**mth938 domain-containing protein (XP_005667226.2), Sus scrofa**

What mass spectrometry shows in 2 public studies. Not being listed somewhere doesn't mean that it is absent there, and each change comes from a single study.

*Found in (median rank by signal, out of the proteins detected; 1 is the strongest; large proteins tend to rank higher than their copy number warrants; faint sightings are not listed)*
- heart | #490 of 1300 (2 studies, 470 to 510)
- triceps brachii muscle | #430 of 950 (1 study)
- skeletal muscle | #680 of 1800 (2 studies, 580 to 770)
- skeletal muscle (upper arm) | #680 of 1600 (1 study)
- skeletal muscle (thigh) | #720 of 1700 (1 study)